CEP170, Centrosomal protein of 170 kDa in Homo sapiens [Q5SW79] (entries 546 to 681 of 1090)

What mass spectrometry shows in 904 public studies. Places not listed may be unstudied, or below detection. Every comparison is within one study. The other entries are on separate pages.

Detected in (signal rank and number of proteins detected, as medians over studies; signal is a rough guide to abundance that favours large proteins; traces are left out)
• prostate cancer organoids | rank 4900 of 7100 (1 study)
• articular chondrocytes | rank 5000 of 7200 (1 study)

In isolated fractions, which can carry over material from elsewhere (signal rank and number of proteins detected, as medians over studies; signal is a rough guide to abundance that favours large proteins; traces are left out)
• fetal cortex cerebroids, soluble ECM fraction | rank 160 of 2800 (1 study)
• fibroblasts, cytosol | rank 310 of 6100 (1 study)
• fibroblasts, cytosol (Homo sapiens with Murine respirovirus) | rank 310 of 5900 (1 study)
• iPSC-derived motor neurons, synaptosomes | rank 310 of 3300 (1 study)
• cerebral cortex, synaptoneurosomes | rank 410 of 5400 (1 study)
• brain white matter, myelin | rank 450 of 4600 (1 study)
• KE-37 cells, centrosomes | rank 420 of 3000 (1 study)
• fetal cortex cerebroids, insoluble extracellular matrix fraction | rank 410 of 2500 (1 study)
• fetal cortex cerebroids, cellular CHAPS-soluble fraction | rank 440 of 2700 (1 study)
• fibroblasts, organelles (Homo sapiens with Murine respirovirus) | rank 700 of 6700 (1 study)
• Huh7 cells, cytoplasm | rank 700 of 5700 (1 study)
• cancer-associated fibroblasts, culture medium | rank 650 of 4100 (1 study)
• HEK293T cells, microsomes | rank 820 of 6400 (1 study)
• fibroblasts, organelles | rank 840 of 6700 (1 study)
• angular gyrus, sarkosyl-insoluble fraction | rank 910 of 7500 (1 study)
• HAP1 cells, nucleus | rank 560 of 2400 (1 study)
• hippocampus, lysis buffer extract | rank 780 of 4300 (1 study)
• pancreatic cancer cell lines, culture medium | rank 780 of 4100 (1 study)
• K562 cells, NP-40-soluble fraction | rank 920 of 5400 (1 study)
• MIA PaCa-2 cells, culture medium | rank 640 of 2500 (1 study)
• colorectal cancer cell lines, culture medium | rank 830 of 4100 (1 study)
• RPE1 cells, DNA-protein cross-links | rank 650 of 2200 (1 study)
• iPSC-derived cardiac fibroblast matrix, decellularized extracellular matrix | rank 1100 of 5700 (1 study)
• lung cancer cell lines, culture medium | rank 900 of 4100 (1 study)
• brain, sarkosyl-insoluble fraction | rank 730 of 2500 (1 study)
• engineered vascular tissue, soluble extract | rank 1400 of 8100 (1 study)
• HBEC34-KT cells, culture medium | rank 1100 of 5000 (1 study)
• hippocampus, RIPA buffer extract | rank 990 of 4200 (1 study)
• HEK293 cells, nucleoplasm | rank 920 of 3400 (1 study)
• HEK293 cells, chromatin | rank 1100 of 4500 (1 study)
• fibroblasts, nucleus (Homo sapiens with Murine respirovirus) | rank 1400 of 6600 (1 study)
• engineered vascular tissue, ECM-enriched extract (guanidine) | rank 1600 of 7800 (1 study)
• fibroblasts, nucleus | rank 1500 of 6600 (1 study)
• spinal cord, synaptoneurosomes | rank 1600 of 5500 (1 study)

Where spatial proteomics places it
• nucleus (UniProt gives cytoplasm and cytoskeleton) | U2OS cells, NCI-H1975 cells, Flp-In 293 cells, CFBE41o- cells
• cytosol, including cytoskeleton | HCC827 cells, NCI-H322 cells, U251 cells

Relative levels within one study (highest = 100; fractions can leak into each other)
• autonomic ganglia cancer cell lines 100, skin cancer cell lines 86, biliary tract cancer cell lines 82, haematopoietic and lymphoid cancer cell lines 82, down to large intestine cancer cell lines 30
• BT-549 cells 100, HCC1569 cells 81, HCC1187 cells 81, HCC1937 cells 67, down to SK-BR-3 cells 26
• MDA-MB-157 cells 100, HCC38 cells 46, SUM149PT cells 46, BT-20 cells 42, down to MCF7 cells 22
• cortical neurons 100, neural progenitor cells 14, induced pluripotent stem cells 7
• hepatic stellate cells 100, liver sinusoidal endothelial cells 72, Kupffer cells 12
• induced pluripotent stem cells 100, HT-29 cells 65, RKO cells 39
• foreskin fibroblasts 100, embryonic stem cells 64, embryoid bodies 49
• OCI-AML2 cells 100, OCI-AML5 cells 99, UT-7 cells 83, SET-2 cells 76, down to HL-60 cells 31
• A375 cells 100, RPMI-7951 cells 76, SK-MEL-3 cells 56, SH-4 cells 53, down to SK-MEL-1 cells 32
• 697 cells 100, Kasumi-9 cells 91, SUP-B15 cells 91, COG-LL-319h cells 87, down to RPMI-8402 cells 36
• TT cells 100, COR-L24 cells 69, SU.86.86 cells 51, KYSE-270 cells 12
• cerebral cortex 100, striatum 95, subplate 85, cerebellar cortex 78, down to medial ganglionic eminence 34
• iPSC-derived endothelial cells 100, HUVEC 78, induced pluripotent stem cells 36
• fractions of trophectoderm stem cells: whole 100, extracellular vesicles 5
• SK-N-AS cells 100, HEK293T cells 36, Jurkat cells 15, CAL-33 cells 12
• RPE1 cells 100, HEK293T cells 53, HCT116 cells 35, U2OS cells 34
• PH5CH hepatocytes 100, SNU-182 cells 90, Hep3B cells 82, SNU-387 cells 74, down to HepG2 cells 16
• SK-MEL-147 cells 100, SK-MEL-2 cells 96, NCI-H1975 cells 76, LPS141 cells 71, down to MCF7 cells 18
• SW1990 cells 100, PANC-1 cells 86, AsPC-1 cells 70, MIA PaCa-2 cells 61, down to Panc 10.05 cells 45
• HEK293 cells 100, K562 cells 74, A549 cells 65, U2OS cells 63, down to MCF7 cells 6
• PH5CH cells 100, SNU-182 cells 90, Hep3B cells 83, PH5CH-LTm cells 79, down to HepG2 cells 16
• ES-2 cells 100, A2780 cells 63, KURAMOCHI cells 52, IGROV1 cells 37, down to CaOV3 cells 18
• fractions of HEK293T cells: whole 100, microsomes 77, REEP5-positive ER membrane vesicles 58

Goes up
• BT-549 triple-negative breast cancer cells vs non-tumorigenic MCF-10A cells [human BT-549 breast cancer cells vs human MCF-10A breast epithelial cells]: 1.9x (n=9)
• TNFa-mix vs untreated [human Caco-2 cells]: quantified only in TNFa-mix (n=6)
• day 43 vs day 0 of differentiation [human cerebral organoids derived from stem cells]: 1.3x (n=4)
• day 70 vs day 0 of differentiation [human cerebral organoids derived from stem cells]: 1.8x (n=4)
• day 120 vs day 0 of differentiation [human cerebral organoids derived from stem cells]: 1.8x (n=4)
• neurons vs neural progenitor cells [cortical neurons differentiated from human induced pluripotent stem cells vs neural progenitor cells differentiated from human induced pluripotent stem cells]: 5.9x (n=6)
• cortical organoids (IDMA medium) vs undifferentiated iPSCs [10-week cortical organoids differentiated from human induced pluripotent stem cells vs human induced pluripotent stem cells (UCLiOO017-A-1 line)]: 6.3x (n=3)
• cortical organoids (BrainPhys medium) vs undifferentiated iPSCs [10-week cortical organoids differentiated from human induced pluripotent stem cells vs human induced pluripotent stem cells (UCLiOO017-A-1 line)]: 2.1x (n=3)
• 14 days of differentiation (PBS) vs undifferentiated [human neural stem cells differentiated in culture for 14 days vs human neural stem cells in culture]: 2.5x (n=3)
• embryoid bodies vs iPSCs [embryoid bodies differentiated from human hi12 iPSCs vs human hi12 induced pluripotent stem cells]: 1.4x (n=3)
• gefitinib-resistant HCC827/GR vs parental HCC827 [human HCC827 lung adenocarcinoma cells]: 1.7x (n=3)
• TGFB1 (10 ng/mL, 48 h) vs untreated [human HCCLM3 hepatocellular carcinoma cells]: 1.6x (n=3)
• HNF4A DNA-binding domain deletion vs wild type, at day 9 [hepatic progenitor cells (day 9 of differentiation) derived from human embryonic stem cells]: 1.8x (n=4)
• Ngn2-induced neurons (18 days) vs hiPSCs [human hiPSC-derived Ngn2-induced neurons vs human hiPSCs]: 7.3x (n=2)
• differentiation time point 10 vs time point 1 [human iPSC-derived NGN2-induced glutamatergic neurons]: 2.4x (n=2)
• day 6 vs day 0 of neuronal differentiation [H9 human embryonic stem cells differentiating into induced neurons by NGN2 induction]: 1.4x (n=2)
• day 8 vs day 0 of neuronal differentiation [H9 human embryonic stem cells differentiating into induced neurons by NGN2 induction]: 2x (n=2)
• day 10 vs day 0 of neuronal differentiation [H9 human embryonic stem cells differentiating into induced neurons by NGN2 induction]: 2.2x (n=2)
• day 12 vs day 0 of neuronal differentiation [H9 human embryonic stem cells differentiating into induced neurons by NGN2 induction]: 2.4x (n=2)
• 9 days of differentiation vs undifferentiated iPSCs [human iPSC-derived NGN2-induced glial-free excitatory neurons (igNeurons) differentiated from iPSCs]: 6.3x (n=3)
• day 40 neurons vs undifferentiated iPSCs [human iPSC-derived NGN2-induced glial-free excitatory neurons (igNeurons) differentiated from iPSCs]: 5.9x (n=3)
• day 7 of neuronal induction vs undifferentiated iPSCs [human iPSC-derived cells carrying doxycycline-inducible NGN2, cultured feeder-free]: 4.7x (n=3)
• day 14 of neuronal induction vs undifferentiated iPSCs [human iPSC-derived cells carrying doxycycline-inducible NGN2, cultured feeder-free]: 3.2x (n=3)
• iPSC-derived endothelial cells (day 21) vs undifferentiated iPSCs [human iPSC-derived endothelial cells vs human induced pluripotent stem cells]: 2.8x (n=3)
• passage 0 vs day 17 of differentiation [human induced pluripotent stem cells differentiated into keratinocytes in culture]: 1.5x (n=5)
• IFNγ plus LPS (48 h) vs untreated [macrophages differentiated from human induced pluripotent stem cells]: 1.7x (n=3)
• IFNγ plus LPS vs IL-4 (48 h) [macrophages differentiated from human induced pluripotent stem cells]: 1.7x (n=3)
• day 7 of neuronal differentiation vs undifferentiated iPSCs [human KOLF2.1J iPSCs differentiated into neurons in culture]: 4.6x (n=5)
• day 10 of neuronal differentiation vs undifferentiated iPSCs [human KOLF2.1J iPSCs differentiated into neurons in culture]: 5.4x (n=5)
• day 14 of neuronal differentiation vs undifferentiated iPSCs [human KOLF2.1J iPSCs differentiated into neurons in culture]: 5.1x (n=5)
• day 21 of neuronal differentiation vs undifferentiated iPSCs [human KOLF2.1J iPSCs differentiated into neurons in culture]: 4.6x (n=5)
• day 28 of neuronal differentiation vs undifferentiated iPSCs [human KOLF2.1J iPSCs differentiated into neurons in culture]: 4.3x (n=5)
• day 1 vs day 0 of doxycycline-induced NGN3 differentiation [human NGN3-inducible iPSC-derived neurons (NGN3m line) differentiated in culture]: 1.7x (n=3)
• day 3 vs day 0 of doxycycline-induced NGN3 differentiation [human NGN3-inducible iPSC-derived neurons (NGN3m line) differentiated in culture]: 1.8x (n=3)
• day 5 vs day 0 of doxycycline-induced NGN3 differentiation [human NGN3-inducible iPSC-derived neurons (NGN3m line) differentiated in culture]: 4.2x (n=3)
• day 5 vs day 3 of doxycycline-induced NGN3 differentiation [human NGN3-inducible iPSC-derived neurons (NGN3m line) differentiated in culture]: 2.2x (n=3)
• day 4 of differentiation vs day 0 iPSCs [human Ff-I01 iPSCs differentiated into hepatocyte-like cells in 2D culture]: 1.3x (n=2)
• day 34 vs day 22 of differentiation [kidney organoids differentiated from human induced pluripotent stem cells]: 3.4x (n=3)
• day 15 of differentiation vs day 0, wild type [human LUHMES cells differentiated towards neurons in culture]: 4.7x (n=3)
• M1 macrophages vs monocytes [monocyte-derived myeloid cells from healthy human blood donors vs monocytes from healthy human blood donors]: 3x (n=3)
• M2 macrophages vs monocytes [monocyte-derived myeloid cells from healthy human blood donors vs monocytes from healthy human blood donors]: 3.1x (n=3)
• TGF-β1 (10 days) vs untreated [human MCF10A cells]: 2.2x (n=2)
• MDA-MB-231 triple-negative breast cancer cells vs non-tumorigenic MCF-10A cells [human MDA-MB-231 breast cancer cells vs human MCF-10A breast epithelial cells]: 1.9x (n=9)
• differentiation time point 10 vs time point 1 [human iPSC-derived patterned motor neurons]: 3.8x (n=2)
• differentiation medium vs proliferation medium [immortalized human skeletal muscle cells (7304.1 line) in differentiation medium vs immortalized human skeletal muscle cells (7304.1 line) in proliferation medium]: 1.7x (n=3)
• IGF1 supplementation vs none, day 8 of differentiation [primary human myotubes differentiated in culture from skeletal muscle myoblasts in serum-free medium]: 1.5x (n=4)
• IGF1 supplementation vs none, day 9 of differentiation [primary human myotubes differentiated in culture from skeletal muscle myoblasts in serum-free medium]: 1.7x (n=4)
• IGF1 supplementation vs none, day 10 of differentiation [primary human myotubes differentiated in culture from skeletal muscle myoblasts in serum-free medium]: 1.7x (n=4)
• day 10 vs day 1 of differentiation, with IGF1 [primary human myotubes differentiated in culture from skeletal muscle myoblasts in serum-free medium]: 1.7x (n=4)
• TGF-beta (24 h) vs unstimulated [human NCI-H1975 lung carcinoma cells]: 2.1x (n=3)
• day 21 neural stem cells vs day 0 iPSCs [3D neural stem cell spheroids derived from human SBAD2 iPSCs by neural induction vs human SBAD2 induced pluripotent stem cells]: 1.7x (n=5)
• PC3 prostate cancer cells vs benign RWPE-1 cells, both in MEM [human PC3 prostate cancer cells vs human RWPE-1 benign prostate epithelial cells]: 3.5x (n=3)
• diclofenac (6 h) vs untreated [primary human hepatocytes in culture]: 2.8x (n=3)
• 48 h after enzymatic dissociation vs undissociated monolayer [human induced pluripotent stem cell-derived retinal pigment epithelium monolayers]: 1.3x (n=3)
• KSFM vs MEM culture medium in RWPE-1 cells [human RWPE-1 benign prostate epithelial cells]: 1.5x (n=3)
• differentiated vs undifferentiated, wild type [human SH-SY5Y neuroblastoma cells]: 1.7x (n=3)
• 500 nM decitabine vs untreated [human SKOV3-IP1 ovarian cancer cells]: 1.7x (n=3)
• 8 days vs 0 min of differentiation [human pluripotent stem cells differentiating into cerebral organoids]: 1.5x (n=4)
• Sertoli cell only syndrome vs obstructive azoospermia with normal spermatogenesis [formalin-fixed paraffin-embedded testis biopsies from men with azoospermia]: 2.5x (n=9)
• Sertoli cell only syndrome vs hypospermatogenesis [formalin-fixed paraffin-embedded testis biopsies from men with azoospermia]: 1.6x (n=9)
• PMA (24 h) vs untreated [human wild-type THP-1 cells]: 2.1x (n=4)
• PMA (24 h) vs untreated, in CAPN2 knockout cells [human CAPN2-knockout THP-1 cells]: 1.7x (n=4)

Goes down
• actinomycin D + nutlin-3a vs untreated [human A549 lung carcinoma cells (lysate)]: 2.9x (n=3)
• osteogenic induction for 14 days vs growth medium (day 0), mock control cells [human ASC/TERT1 adipose-derived mesenchymal stem cells carrying an empty vector]: 1.7x (n=3)
• EBV infection (4 days) vs uninfected [primary B cells isolated from human peripheral blood and cultured]: 1.5x (n=3)
• EBV infection (7 days) vs uninfected [primary B cells isolated from human peripheral blood and cultured]: 1.4x (n=3)
• EBV infection (14 days) vs uninfected [primary B cells isolated from human peripheral blood and cultured]: 1.3x (n=3)
• adipogenic differentiation (14 days) vs undifferentiated [human bone marrow-derived mesenchymal stromal cells expanded in culture]: 7x (n=5)
• differentiated cells vs stem cells [differentiated epithelial cells of human colon organoids grown in vitro vs stem cells of human colon organoids grown in vitro]: 1.5x (n=3)
• 1% O2 vs 20% O2 for 7 days [primary human coronary artery endothelial cells cultured for 7 days]: 1.6x (n=5)
• p53 and p62 double knockdown vs control shRNA [cultured human cancer cells carrying mutant p53 R273H]: 1.9x (n=2)
• FBL knockdown vs scrambled control, 96 h [cultured human cells]: 1.5x (n=3)
• 60 days of differentiation vs undifferentiated stem cells [human neocortex-derived neuroepithelial stem cell cultures]: 2x (n=3)
• rosiglitazone vs solvent control [adipocytes differentiated in culture from stromal vascular fraction cells of human subcutaneous adipose tissue]: 2.5x (n=7)
• embryoid body differentiation vs undifferentiated stem cells [embryoid bodies differentiated from human HS980 embryonic stem cells vs human HS980 embryonic stem cells]: 1.3x (n=3)